Title: Salmo salar gart Trifunctional purine biosynthetic protein adenosine-3

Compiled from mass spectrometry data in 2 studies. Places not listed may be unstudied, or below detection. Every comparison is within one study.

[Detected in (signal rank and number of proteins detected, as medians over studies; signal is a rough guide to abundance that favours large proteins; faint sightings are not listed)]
* pituitary gland — no. 710 of 9400 (1 study)
* skin mucus — no. 540 of 860 (1 study)
* medulla oblongata — no. 4000 of 9100 (1 study)
* optic tectum — no. 4500 of 9400 (1 study)
* telencephalon — no. 4800 of 9700 (1 study)
* cerebellum — no. 4800 of 9300 (1 study)